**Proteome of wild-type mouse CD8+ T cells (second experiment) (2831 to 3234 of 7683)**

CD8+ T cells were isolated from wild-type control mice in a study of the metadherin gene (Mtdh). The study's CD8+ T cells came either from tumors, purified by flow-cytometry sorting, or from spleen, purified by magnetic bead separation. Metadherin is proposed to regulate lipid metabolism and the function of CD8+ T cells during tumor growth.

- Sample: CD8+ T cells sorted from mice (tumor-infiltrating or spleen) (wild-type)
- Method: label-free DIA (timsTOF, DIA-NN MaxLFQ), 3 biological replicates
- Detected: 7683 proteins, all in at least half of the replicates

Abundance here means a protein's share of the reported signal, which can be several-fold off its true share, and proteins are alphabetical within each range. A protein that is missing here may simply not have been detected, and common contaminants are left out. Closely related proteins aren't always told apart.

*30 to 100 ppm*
- 2700097O09Rik – RIKEN cDNA 2700097O09 gene [Q6PGK3]
- Aaas – Aladin [P58742]
- Abraxas2 – BRISC complex subunit Abraxas 2 [Q3TCJ1]
- Acadsb – Short/branched chain specific acyl-CoA dehydrogenase, mitochondrial [Q9DBL1]
- Acbd5 – Acyl-CoA-binding domain-containing protein 5 [Q5XG73]
- Acot13 – Acyl-coenzyme A thioesterase 13 [Q9CQR4]
- Acot2 – Acyl-coenzyme A thioesterase 2, mitochondrial [Q9QYR9]
- Adnp – Activity-dependent neuroprotector homeobox protein [Q9Z103]
- Agpat5 – 1-acyl-sn-glycerol-3-phosphate acyltransferase epsilon [Q9D1E8]
- Akap9 – A-kinase anchor protein 9 [Q70FJ1]
- Akr1b10 – aldose reductase [G5E895]
- Akr1c13 – Aldo-keto reductase family 1 member C13 [Q8VC28]
- Alad – Delta-aminolevulinic acid dehydratase [P10518]
- Alcam – CD166 antigen [Q61490]
- Ampd3 – AMP deaminase 3 [O08739]
- Anapc2 – Anaphase-promoting complex subunit 2 [Q8BZQ7]
- Anapc5 – Anaphase-promoting complex subunit 5 [Q8BTZ4]
- Ankrd10 – Ankyrin repeat domain-containing protein 10 [Q99LW0]
- Ankrd13a – Ankyrin repeat domain-containing protein 13A [Q80UP5]
- Appl1 – DCC-interacting protein 13-alpha [Q8K3H0]
- Arfgap1 – ADP-ribosylation factor GTPase-activating protein 1 [Q9EPJ9]
- Arfgap2 – ADP-ribosylation factor GTPase-activating protein 2 [Q99K28]
- Arhgap12 – Rho GTPase-activating protein 12 [Q8C0D4]
- Arhgap25 – Rho GTPase-activating protein 25 [Q8BYW1]
- Arhgef40 – Rho guanine nucleotide exchange factor 40 [Q3UPH7]
- Arid2 – AT-rich interactive domain-containing protein 2 [E9Q7E2]
- Arih1 – E3 ubiquitin-protein ligase ARIH1 [Q9Z1K5]
- Arl6ip6 – ADP-ribosylation factor-like protein 6-interacting protein 6 [Q8BH07]
- Arr3 – Arrestin-C [Q9EQP6]
- Arrb1 – Beta-arrestin-1 [Q8BWG8]
- Atp2a3 – Sarcoplasmic/endoplasmic reticulum calcium ATPase 3 [Q64518]
- Atp9b – Probable phospholipid-transporting ATPase IIB [P98195]
- Aurka – Aurora kinase A [P97477]
- Bod1l – Biorientation of chromosomes in cell division protein 1-like 1 [E9Q6J5]
- Brcc3 – Lys-63-specific deubiquitinase BRCC36 [P46737]
- Btd – Biotinidase [Q8CIF4]
- Btk – Tyrosine-protein kinase BTK [P35991]
- Cbl – E3 ubiquitin-protein ligase CBL [P22682]
- Ccdc127 – Coiled-coil domain-containing protein 127 [Q3TC33]
- Ccdc137 – Coiled-coil domain-containing protein 137 [Q8R0K4]
- Ccdc93 – Coiled-coil domain-containing protein 93 [Q7TQK5]
- Ccl9 – C-C motif chemokine 9 [P51670]
- Cd163 – Scavenger receptor cysteine-rich type 1 protein M130 [Q2VLH6]
- Cd2bp2 – CD2 antigen cytoplasmic tail-binding protein 2 [Q9CWK3]
- Cd5 – T-cell surface glycoprotein CD5 [P13379]
- Cd81 – CD81 antigen [P35762]
- Cd82 – CD82 antigen [P40237]
- Cdc123 – Translation initiation factor eIF2 assembly protein [Q8CII2]
- Cdkn1b – Cyclin-dependent kinase inhibitor 1B [P46414]
- Cep85 – Centrosomal protein of 85 kDa [Q8BMK0]
- Ces1c – Carboxylesterase 1C [P23953]
- Chd8 – Chromodomain-helicase-DNA-binding protein 8 [Q09XV5]
- Cit – Citron Rho-interacting kinase [P49025]
- Clasp1 – CLIP-associating protein 1 [Q80TV8]
- Clasp2 – CLIP-associating protein 2 [Q8BRT1]
- Clec2d – C-type lectin domain family 2 member D [Q91V08]
- Clip1 – CAP-Gly domain-containing linker protein 1 [Q922J3]
- Cluh – Clustered mitochondria protein homolog [Q5SW19]
- Col6a2 – Collagen alpha-2(VI) chain [Q02788]
- Commd1 – COMM domain-containing protein 1 [Q8K4M5]
- Cops7b – COP9 signalosome complex subunit 7b [Q8BV13]
- Copz1 – Coatomer subunit zeta-1 [P61924]
- Cpne2 – Copine-2 [P59108]
- Cpt2 – Carnitine O-palmitoyltransferase 2, mitochondrial [P52825]
- Crbn – Protein cereblon [Q8C7D2]
- Crlf3 – Cytokine receptor-like factor 3 [Q9Z2L7]
- Crocc – Rootletin [Q8CJ40]
- Cryl1 – Lambda-crystallin homolog [Q99KP3]
- Cst3 – Cystatin-C [P21460]
- Ctsl – Procathepsin L [P06797]
- Cttnbp2nl – CTTNBP2 N-terminal-like protein [Q99LJ0]
- Ctu2 – Cytoplasmic tRNA 2-thiolation protein 2 [Q3U308]
- Cul2 – Cullin-2 [Q9D4H8]
- Cyth3 – Cytohesin-3 [O08967]
- Daam1 – Disheveled-associated activator of morphogenesis 1 [Q8BPM0]
- Dbn1 – Drebrin [Q9QXS6]
- Dcaf5 – DDB1- and CUL4-associated factor 5 [Q80T85]
- Dctn4 – Dynactin subunit 4 [Q8CBY8]
- Dctn6 – Dynactin subunit 6 [Q9WUB4]
- Dcun1d5 – DCN1-like protein 5 [Q9CXV9]
- Ddrgk1 – DDRGK domain-containing protein 1 [Q80WW9]
- Ddx20 – Probable ATP-dependent RNA helicase DDX20 [Q9JJY4]
- Ddx47 – Probable ATP-dependent RNA helicase DDX47 [Q9CWX9]
- Dennd10 – DENN domain-containing protein 10 [Q9D8N2]
- Denr – Density-regulated protein [Q9CQJ6]
- Dhx58 – ATP-dependent RNA helicase DHX58 [Q99J87]
- Dhx8 – ATP-dependent RNA helicase DHX8 [A2A4P0]
- Dlgap4 – Disks large-associated protein 4 [B1AZP2]
- Dnajc11 – DnaJ homolog subfamily C member 11 [Q5U458]
- Dnajc2 – DnaJ homolog subfamily C member 2 [P54103]
- Dnajc9 – DnaJ homolog subfamily C member 9 [Q91WN1]
- Dock10 – Dedicator of cytokinesis protein 10 [Q8BZN6]
- Dock4 – Dedicator of cytokinesis protein 4 [P59764]
- Dock5 – Dedicator of cytokinesis protein 5 [B2RY04]
- Dok1 – Docking protein 1 [P97465]
- Dpf2 – Zinc finger protein ubi-d4 [Q61103]
- Dph1 – 2-(3-amino-3-carboxypropyl)histidine synthase subunit 1 [Q5NCQ5]
- Dpp9 – Dipeptidyl peptidase 9 [Q8BVG4]
- Eed – Polycomb protein EED [Q921E6]
- Eif2b4 – Translation initiation factor eIF2B subunit delta [Q61749]
- Elac2 – Zinc phosphodiesterase ELAC protein 2 [Q80Y81]
- Elmo2 – Engulfment and cell motility protein 2 [Q8BHL5]
- Emc2 – ER membrane protein complex subunit 2 [Q9CRD2]
- Emc4 – ER membrane protein complex subunit 4 [Q9CZX9]
- Emc7 – Endoplasmic reticulum membrane protein complex subunit 7 [Q9EP72]
- Enoph1 – Enolase-phosphatase E1 [Q8BGB7]
- Epn1 – Epsin-1 [Q80VP1]
- Eppk1 – Epiplakin [Q8R0W0]
- Exoc2 – Exocyst complex component 2 [Q9D4H1]
- Exosc7 – Exosome complex exonuclease RRP42 [Q9D0M0]
- Faf1 – FAS-associated factor 1 [P54731]
- Faim – Fas apoptotic inhibitory molecule 1 [Q9WUD8]
- Fam114a1 – Protein Noxp20 [Q9D281]
- Fam177a1 – Protein FAM177A1 [Q8BR63]
- Fam210a – Protein FAM210A [Q8BGY7]
- Fam91a1 – Protein FAM91A1 [Q3UVG3]
- Far1 – Fatty acyl-CoA reductase 1 [Q922J9]
- Fcho1 – F-BAR domain only protein 1 [Q8K285]
- Fmnl3 – Formin-like protein 3 [Q6ZPF4]
- Fnbp1l – Formin-binding protein 1-like [Q8K012]
- Foxk1 – Forkhead box protein K1 [P42128]
- Ftsj3 – pre-rRNA 2'-O-ribose RNA methyltransferase FTSJ3 [Q9DBE9]
- Fyttd1 – UAP56-interacting factor [Q91Z49]
- Galm – Galactose mutarotase [Q8K157]
- Galns – N-acetylgalactosamine-6-sulfatase [Q571E4]
- Galnt10 – Polypeptide N-acetylgalactosaminyltransferase 10 [Q6P9S7]
- Gbe1 – 1,4-alpha-glucan-branching enzyme [Q9D6Y9]
- Gbf1 – Golgi-specific brefeldin A-resistance guanine nucleotide exchange factor 1 [Q6DFZ1]
- Gbp9 – Guanylate-binding protein 9 [Q8BTS3]
- Gcat – 2-amino-3-ketobutyrate coenzyme A ligase, mitochondrial [O88986]
- Gclm – Glutamate--cysteine ligase regulatory subunit [O09172]
- Gipc1 – PDZ domain-containing protein GIPC1 [Q9Z0G0]
- Gk – Glycerol kinase [Q64516]
- Gmppa – Mannose-1-phosphate guanylyltransferase regulatory subunit alpha [Q922H4]
- Gmppb – Mannose-1-phosphate guanylyltransferase catalytic subunit beta [Q8BTZ7]
- Gnpda2 – Glucosamine-6-phosphate deaminase 2 [Q9CRC9]
- Golga1 – Golgin subfamily A member 1 [Q9CW79]
- Golga2 – Golgin subfamily A member 2 [Q921M4]
- Golga7 – Golgin subfamily A member 7 [Q91W53]
- Golim4 – Golgi integral membrane protein 4 [Q8BXA1]
- Gphn – Gephyrin [Q8BUV3]
- Gpld1 – Phosphatidylinositol-glycan-specific phospholipase D [O70362]
- Gpx8 – Probable glutathione peroxidase 8 [Q9D7B7]
- Grap2 – GRB2-related adaptor protein 2 [O89100]
- Gsk3b – Glycogen synthase kinase-3 beta [Q9WV60]
- Gspt2 – Eukaryotic peptide chain release factor GTP-binding subunit ERF3B [Q149F3]
- Guk1 – Guanylate kinase [Q64520]
- Gvin1 – Interferon-induced very large GTPase 1 [Q80SU7]
- Hacd3 – Very-long-chain (3R)-3-hydroxyacyl-CoA dehydratase 3 [Q8K2C9]
- Hccs – Holocytochrome c-type synthase [P53702]
- Hdgfl2 – Hepatoma-derived growth factor-related protein 2 [Q3UMU9]
- Hdgfl3 – Hepatoma-derived growth factor-related protein 3 [Q9JMG7]
- Heatr6 – HEAT repeat-containing protein 6 [Q6P1G0]
- Helz – Probable helicase with zinc finger domain [Q6DFV5]
- Hspa13 – Heat shock 70 kDa protein 13 [Q8BM72]
- Htatip2 – Protein HTATIP2 [Q9Z2G9]
- Idi1 – Isopentenyl-diphosphate Delta-isomerase 1 [P58044]
- Idua – Alpha-L-iduronidase [P48441]
- Impa2 – Inositol monophosphatase 2 [Q91UZ5]
- Inppl1 – Phosphatidylinositol 3,4,5-trisphosphate 5-phosphatase 2 [Q6P549]
- Ints4 – Integrator complex subunit 4 [Q8CIM8]
- Ipo11 – Importin-11 [Q8K2V6]
- Irf3 – Interferon regulatory factor 3 [P70671]
- Irf5 – Interferon regulatory factor 5 [P56477]
- Isg15 – Ubiquitin-like protein ISG15 [Q64339]
- Itgax – Integrin alpha-X [Q9QXH4]
- Itprip – Inositol 1,4,5-trisphosphate receptor-interacting protein [Q3TNL8]
- Itsn2 – Intersectin-2 [Q9Z0R6]
- Jak1 – Tyrosine-protein kinase JAK1 [P52332]
- Kgd4 – Alpha-ketoglutarate dehydrogenase component 4 [Q9CQX8]
- Kif2a – Kinesin-like protein KIF2A [P28740]
- Kpna1 – Importin subunit alpha-5 [Q60960]
- Lancl1 – Glutathione S-transferase LANCL1 [O89112]
- Leo1 – RNA polymerase-associated protein LEO1 [Q5XJE5]
- Lin54 – Protein lin-54 homolog [Q571G4]
- Lmf2 – Lipase maturation factor 2 [Q8C3X8]
- Lnpk – Endoplasmic reticulum junction formation protein lunapark [Q7TQ95]
- Lpcat1 – Lysophosphatidylcholine acyltransferase 1 [Q3TFD2]
- LRWD1 – Leucine-rich repeat and WD repeat-containing protein 1 [Q8BUI3]
- Lsm3 – U6 snRNA-associated Sm-like protein LSm3 [P62311]
- Luc7l – Putative RNA-binding protein Luc7-like 1 [Q9CYI4]
- Lztfl1 – Leucine zipper transcription factor-like protein 1 [Q9JHQ5]
- Macrod1 – ADP-ribose glycohydrolase MACROD1 [Q922B1]
- Map2k4 – Dual specificity mitogen-activated protein kinase kinase 4 [P47809]
- Map4k4 – Mitogen-activated protein kinase kinase kinase kinase 4 [P97820]
- Mark2 – Serine/threonine-protein kinase MARK2 [Q05512]
- Mat2b – Methionine adenosyltransferase 2 subunit beta [Q99LB6]
- Mbd3 – Methyl-CpG-binding domain protein 3 [Q9Z2D8]
- Mcub – Calcium uniporter regulatory subunit MCUb, mitochondrial [Q810S1]
- Mdm1 – Nuclear protein MDM1 [Q9D067]
- Mfap1a/Mfap1b – Microfibrillar-associated protein 1A [C0HKD8]
- Mgat1 – Alpha-1,3-mannosyl-glycoprotein 2-beta-N-acetylglucosaminyltransferase [P27808]
- Minpp1 – Multiple inositol polyphosphate phosphatase 1 [Q9Z2L6]
- Mix23 – Protein MIX23 [Q8R3Q6]
- Mre11 – Double-strand break repair protein MRE11 [Q61216]
- Mrpl11 – Large ribosomal subunit protein uL11m [Q9CQF0]
- Mrpl13 – Large ribosomal subunit protein uL13m [Q9D1P0]
- Mrpl14 – Large ribosomal subunit protein uL14m [Q9D1I6]
- Mrpl15 – Large ribosomal subunit protein uL15m [Q9CPR5]
- Mrpl19 – Large ribosomal subunit protein bL19m [Q9D338]
- Mrpl21 – Large ribosomal subunit protein bL21m [Q9D1N9]
- Mrpl22 – Large ribosomal subunit protein uL22m [Q8BU88]
- Mrpl3 – Large ribosomal subunit protein uL3m [Q99N95]
- Mrpl38 – Large ribosomal subunit protein mL38 [Q8K2M0]
- Mrpl4 – Large ribosomal subunit protein uL4m [Q9DCU6]
- Mrpl40 – Large ribosomal subunit protein mL40 [Q9Z2Q5]
- Mrpl43 – Large ribosomal subunit protein mL43 [Q99N89]
- Mrpl58 – Large ribosomal subunit protein mL62 [Q8R035]
- Mrpl9 – Large ribosomal subunit protein bL9m [Q99N94]
- Mrps14 – Small ribosomal subunit protein uS14m [Q9CR88]
- Mrps23 – Small ribosomal subunit protein mS23 [Q8VE22]
- Mrps31 – Small ribosomal subunit protein mS31 [Q61733]
- Msh6 – DNA mismatch repair protein Msh6 [P54276]
- Mta1 – Metastasis-associated protein MTA1 [Q8K4B0]
- Mthfd2 – Bifunctional methylenetetrahydrofolate dehydrogenase/cyclohydrolase, mitochondrial [P18155]
- Mtm1 – Myotubularin [Q9Z2C5]
- Mtnd1 – NADH-ubiquinone oxidoreductase chain 1 [P03888]
- Mtx3 – Metaxin [D3YTP3]
- Mvb12a – Multivesicular body subunit 12A [Q78HU3]
- Mycbp2 – E3 ubiquitin-protein ligase MYCBP2 [Q7TPH6]
- Nadk – NAD kinase [P58058]
- Nagk – N-acetyl-D-glucosamine kinase [Q9QZ08]
- Napg – Gamma-soluble NSF attachment protein [Q9CWZ7]
- Ncaph2 – Condensin-2 complex subunit H2 [Q8BSP2]
- Ncbp2 – Nuclear cap-binding protein subunit 2 [Q9CQ49]
- Nckap1 – Nck-associated protein 1 [P28660]
- Nckipsd – NCK-interacting protein with SH3 domain [Q9ESJ4]
- Ndrg3 – Protein NDRG3 [Q9QYF9]
- Ndufc2 – NADH dehydrogenase [ubiquinone] 1 subunit C2 [Q9CQ54]
- Nfib – Nuclear factor 1 B-type [P97863]
- Nhlrc2 – NHL repeat-containing protein 2 [Q8BZW8]
- Nif3l1 – NIF3-like protein 1 [Q9EQ80]
- Nifk – MKI67 FHA domain-interacting nucleolar phosphoprotein [Q91VE6]
- Nol7 – U3 small nucleolar RNA-associated protein NOL7 [Q9D7Z3]
- Nop10 – H/ACA ribonucleoprotein complex subunit 3 [Q9CQS2]
- Nptn – Neuroplastin [P97300]
- Nrf1 – Nuclear respiratory factor 1 [Q9WU00]
- Nt5dc2 – 5'-nucleotidase domain containing 2 [A0A2I3BR81]
- Nudt16l1 – Tudor-interacting repair regulator protein [Q8VHN8]
- Nudt4 – Diphosphoinositol polyphosphate phosphohydrolase 2 [Q8R2U6]
- Nup210 – Nuclear pore membrane glycoprotein 210 [Q9QY81]
- Nup37 – Nucleoporin Nup37 [Q9CWU9]
- Nup62 – Nuclear pore glycoprotein p62 [Q63850]
- Osbpl8 – Oxysterol-binding protein-related protein 8 [B9EJ86]
- Pacc1 – Proton-activated chloride channel [Q9D771]
- Pak3 – Serine/threonine-protein kinase PAK 3 [Q61036]
- Pan3 – PAN2-PAN3 deadenylation complex subunit Pan3 [Q640Q5]
- Parp12 – Protein mono-ADP-ribosyltransferase PARP12 [Q8BZ20]
- Parvb – Beta-parvin [Q9ES46]
- Pc – Pyruvate carboxylase, mitochondrial [Q05920]
- Pcca – Propionyl-CoA carboxylase alpha chain, mitochondrial [Q91ZA3]
- Pcm1 – Pericentriolar material 1 protein [Q9R0L6]
- Pcyt2 – Ethanolamine-phosphate cytidylyltransferase [Q922E4]
- Pdcd11 – Protein RRP5 homolog [Q6NS46]
- Pelo – Protein pelota homolog [Q80X73]
- Pex14 – Peroxisomal membrane protein PEX14 [Q9R0A0]
- Pgp – Glycerol-3-phosphate phosphatase [Q8CHP8]
- Pgs1 – CDP-diacylglycerol--glycerol-3-phosphate 3-phosphatidyltransferase, mitochondrial [Q8BHF7]
- Pigu – GPI-anchor transamidase component PIGU [Q8K358]
- Pik3ap1 – Phosphoinositide 3-kinase adapter protein 1 [Q9EQ32]
- Pik3cg – Phosphatidylinositol 4,5-bisphosphate 3-kinase catalytic subunit gamma isoform [Q9JHG7]
- Plbd1 – Phospholipase B-like 1 [Q8VCI0]
- Plbd2 – Putative phospholipase B-like 2 [Q3TCN2]
- Pno1 – RNA-binding protein PNO1 [Q9CPS7]
- Poglut3 – Protein O-glucosyltransferase 3 [G5E897]
- Polr3a – DNA-directed RNA polymerase subunit [B2RXC6]
- Ppie – Peptidyl-prolyl cis-trans isomerase E [Q9QZH3]
- Ppif – Peptidyl-prolyl cis-trans isomerase F, mitochondrial [Q99KR7]
- Ppig – Peptidyl-prolyl cis-trans isomerase G [A2AR02]
- Ppih – Peptidyl-prolyl cis-trans isomerase H [Q9D868]
- Ppm1h – Protein phosphatase 1H [Q3UYC0]
- Ppp2r1b – Serine/threonine-protein phosphatase 2A 65 kDa regulatory subunit A beta isoform [Q7TNP2]
- Ppp6r1 – Serine/threonine-protein phosphatase 6 regulatory subunit 1 [Q7TSI3]
- Prkca – Protein kinase C alpha type [P20444]
- Prkdc – DNA-dependent protein kinase catalytic subunit [P97313]
- Prkra – Interferon-inducible double-stranded RNA-dependent protein kinase activator A [Q9WTX2]
- Prmt3 – Protein arginine N-methyltransferase 3 [Q922H1]
- Prpf38b – Pre-mRNA-splicing factor 38B [Q80SY5]
- Psmg2 – Proteasome assembly chaperone 2 [Q9EST4]
- Psmg3 – Proteasome assembly chaperone 3 [Q9CZH3]
- Psph – Phosphoserine phosphatase [Q99LS3]
- Pstpip1 – Proline-serine-threonine phosphatase-interacting protein 1 [P97814]
- Ptk2b – Protein-tyrosine kinase 2-beta [Q9QVP9]
- Ptpn23 – Tyrosine-protein phosphatase non-receptor type 23 [Q6PB44]
- Pus1 – Pseudouridylate synthase 1 homolog [Q9WU56]
- Pus10 – tRNA pseudouridine synthase Pus10 [Q9D3U0]
- Q6PIU9 – Uncharacterized protein FLJ45252 homolog
- Ramac – RNA guanine-N7 methyltransferase activating subunit [Q9CQY2]
- Rbbp5 – Retinoblastoma-binding protein 5 [Q8BX09]
- Rbck1 – RanBP-type and C3HC4-type zinc finger-containing protein 1 [Q9WUB0]
- Rbm42 – RNA-binding protein 42 [Q91V81]
- Rbm7 – RNA-binding protein 7 [Q9CQT2]
- Renbp – N-acylglucosamine 2-epimerase [P82343]
- Ripk3 – Receptor-interacting serine/threonine-protein kinase 3 [Q9QZL0]
- Rnf13 – E3 ubiquitin-protein ligase RNF13 [O54965]
- Rnf2 – E3 ubiquitin-protein ligase RING2 [Q9CQJ4]
- Rpa2 – Replication protein A 32 kDa subunit [Q62193]
- Rpe – Ribulose-phosphate 3-epimerase [Q8VEE0]
- Rpf2 – Ribosome production factor 2 homolog [Q9JJ80]
- Rpia – Ribose-5-phosphate isomerase [P47968]
- Rrp9 – U3 small nucleolar RNA-interacting protein 2 [Q91WM3]
- RtcA – RNA 3'-terminal phosphate cyclase [Q9D7H3]
- Runx1 – Runt-related transcription factor 1 [Q03347]
- Samd9l – Sterile alpha motif domain-containing protein 9-like [Q69Z37]
- Sar1a – Small COPII coat GTPase SAR1A [P36536]
- Satb1 – DNA-binding protein SATB1 [Q60611]
- Scly – Selenocysteine lyase [Q9JLI6]
- Scyl1 – N-terminal kinase-like protein [Q9EQC5]
- Secisbp2 – Selenocysteine insertion sequence-binding protein 2 [Q3U1C4]
- Serpinb6b – NK13 [O08804]
- Setd1a – Histone-lysine N-methyltransferase SETD1A [E9PYH6]
- Sh3glb2 – Endophilin-B2 [Q8R3V5]
- Shoc2 – Leucine-rich repeat protein SHOC-2 [O88520]
- Shtn1 – Shootin-1 [Q8K2Q9]
- Sirpb1c – Tyrosine-protein phosphatase non-receptor type substrate 1 [K7N6K7]
- Skap2 – Src kinase-associated phosphoprotein 2 [Q3UND0]
- Slain2 – SLAIN motif-containing protein 2 [Q8CI08]
- Slc25a13 – Electrogenic aspartate/glutamate antiporter SLC25A13, mitochondrial [Q9QXX4]
- Slc25a20 – Mitochondrial carnitine/acylcarnitine carrier protein [Q9Z2Z6]
- Slc29a3 – Equilibrative nucleoside transporter 3 [Q99P65]
- Slc33a1 – Acetyl-coenzyme A transporter 1 [Q99J27]
- Smad4 – Mothers against decapentaplegic homolog 4 [P97471]
- Smap1 – Stromal membrane-associated protein 1 [Q91VZ6]
- Smarcb1 – SWI/SNF-related matrix-associated actin-dependent regulator of chromatin subfamily B member 1 [Q9Z0H3]
- Sms – Spermine synthase [P97355]
- Snap29 – Synaptosomal-associated protein 29 [Q9ERB0]
- Snx4 – Sorting nexin-4 [Q91YJ2]
- Sorbs1 – Sorbin and SH3 domain-containing protein 1 [Q62417]
- Spg21 – Maspardin [Q9CQC8]
- Spg7 – Mitochondrial inner membrane m-AAA protease component paraplegin [Q3ULF4]
- Sptlc2 – Serine palmitoyltransferase 2 [P97363]
- Src – Proto-oncogene tyrosine-protein kinase Src [P05480]
- Srpk1 – SRSF protein kinase 1 [O70551]
- Ssu72 – RNA polymerase II subunit A C-terminal domain phosphatase SSU72 [Q9CY97]
- Stam – Signal transducing adapter molecule 1 [P70297]
- Stam2 – Signal transducing adapter molecule 2 [O88811]
- Stau1 – Double-stranded RNA-binding protein Staufen homolog 1 [Q9Z108]
- Stxbp1 – Syntaxin-binding protein 1 [O08599]
- Supt6h – Transcription elongation factor SPT6 [Q62383]
- Taf2 – Transcription initiation factor TFIID subunit 2 [Q8C176]
- Tars3 – Threonine--tRNA ligase 2, cytoplasmic [Q8BLY2]
- Tbc1d15 – TBC1 domain family member 15 [Q9CXF4]
- Tbc1d17 – TBC1 domain family member 17 [Q8BYH7]
- Tbcc – Tubulin-specific chaperone C [Q8VCN9]
- Tbl1xr1 – F-box-like/WD repeat-containing protein TBL1XR1 [Q8BHJ5]
- Tbl3 – Transducin beta-like protein 3 [Q8C4J7]
- Tfb1m – Dimethyladenosine transferase 1, mitochondrial [Q8JZM0]
- Tgfb1 – Transforming growth factor beta-1 proprotein [P04202]
- Thoc1 – THO complex subunit 1 [Q8R3N6]
- Thyn1 – Thymocyte nuclear protein 1 [Q91YJ3]
- Timm17b – Mitochondrial import inner membrane translocase subunit Tim17-B [Q9Z0V7]
- Tiprl – TIP41-like protein [Q8BH58]
- Tlr8 – Toll-like receptor 8 [P58682]
- Tm9sf4 – Transmembrane 9 superfamily member 4 [Q8BH24]
- Tma16 – Translation machinery-associated protein 16 [Q9CR02]
- Tmem209 – Transmembrane protein 209 [Q8BRG8]
- Tmt1a – Methyltransferase like 7A1 [Q8C6B0]
- Tmtc3 – Protein O-mannosyl-transferase TMTC3 [Q8BRH0]
- Tomm20 – Mitochondrial import receptor subunit TOM20 homolog [Q9DCC8]
- Tomm22 – Mitochondrial import receptor subunit TOM22 homolog [Q9CPQ3]
- Tor3a – Torsin-3A [Q9ER38]
- Tprkb – EKC/KEOPS complex subunit Tprkb [Q8QZZ7]
- Tradd – Tumor necrosis factor receptor type 1-associated DEATH domain protein [Q3U0V2]
- Traf2 – TNF receptor-associated factor 2 [P39429]
- Trappc5 – Trafficking protein particle complex subunit 5 [Q9CQA1]
- Trip4 – Activating signal cointegrator 1 [Q9QXN3]
- Trmt1 – tRNA (guanine(26)-N(2))-dimethyltransferase [Q3TX08]
- Trmt112 – Multifunctional methyltransferase subunit TRM112-like protein [Q9DCG9]
- Trmt1l – tRNA (guanine(27)-N(2))-dimethyltransferase [A2RSY6]
- Tsc22d2 – TSC22 domain family protein 2 [E9Q7M2]
- Tspan14 – Tetraspanin-14 [Q8QZY6]
- Ttc1 – Tetratricopeptide repeat protein 1 [Q91Z38]
- Ttc7a – Tetratricopeptide repeat protein 7A [Q8BGB2]
- Tubgcp2 – Gamma-tubulin complex component 2 [Q921G8]
- Ube3a – Ubiquitin-protein ligase E3A [O08759]
- Ubfd1 – Ubiquitin domain-containing protein UBFD1 [Q78JW9]
- Ublcp1 – Ubiquitin-like domain-containing CTD phosphatase 1 [Q8BGR9]
- Ubqln1 – Ubiquilin-1 [Q8R317]
- Ubxn2b – UBX domain-containing protein 2B [Q0KL01]
- Ubxn4 – UBX domain-containing protein 4 [Q8VCH8]
- Uprt – Uracil phosphoribosyltransferase homolog [B1AVZ0]
- Uqcc2 – Ubiquinol-cytochrome c reductase complex assembly factor 2 [Q9CQY6]
- Usp34 – Ubiquitin carboxyl-terminal hydrolase 34 [Q6ZQ93]
- Usp47 – Ubiquitin carboxyl-terminal hydrolase 47 [Q8BY87]
- Usp8 – Ubiquitin carboxyl-terminal hydrolase 8 [Q80U87]
- Utp18 – U3 small nucleolar RNA-associated protein 18 homolog [Q5SSI6]
- Vbp1 – Prefoldin subunit 3 [P61759]
- Vipas39 – Spermatogenesis-defective protein 39 homolog [Q8BGQ1]
- Vps13a – Intermembrane lipid transfer protein VPS13A [Q5H8C4]
- Vps35l – VPS35 endosomal protein-sorting factor-like [Q8BWQ6]
- Vps36 – Vacuolar protein-sorting-associated protein 36 [Q91XD6]
- Vps45 – Vacuolar protein sorting-associated protein 45 [P97390]
- Wac – WW domain-containing adapter protein with coiled-coil [Q924H7]
- Wdr11 – WD repeat-containing protein 11 [Q8K1X1]
- Wdr12 – Ribosome biogenesis protein WDR12 [Q9JJA4]
- Wdr18 – WD repeat-containing protein 18 [Q4VBE8]
- Wdr37 – WD repeat-containing protein 37 [Q8CBE3]
- Wdr45b – WD repeat domain phosphoinositide-interacting protein 3 [Q9CR39]
- Wls – Protein wntless homolog [Q6DID7]
- Xrcc6 – X-ray repair cross-complementing protein 6 [P23475]
- Xrn1 – 5'-3' exoribonuclease 1 [P97789]
- Yif1b – Protein YIF1B [Q9CX30]
- Zfp292 – Zinc finger protein 292 [Q9Z2U2]
- Zzef1 – Zinc finger ZZ-type and EF-hand domain-containing protein 1 [Q5SSH7]